== SEPTIN11 (Septin-11) in Macaca fascicularis [Q4R555] ==

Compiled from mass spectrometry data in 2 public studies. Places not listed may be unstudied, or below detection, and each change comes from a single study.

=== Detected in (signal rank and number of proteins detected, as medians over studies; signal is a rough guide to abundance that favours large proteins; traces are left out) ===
- cerebral cortex; rank 110 of 5300 (1 study)
- spinal cord; rank 330 of 5200 (1 study)

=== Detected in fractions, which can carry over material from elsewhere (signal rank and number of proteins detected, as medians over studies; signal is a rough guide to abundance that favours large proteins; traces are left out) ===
- cerebral cortex, synaptosomes; rank 780 of 7900 (1 study)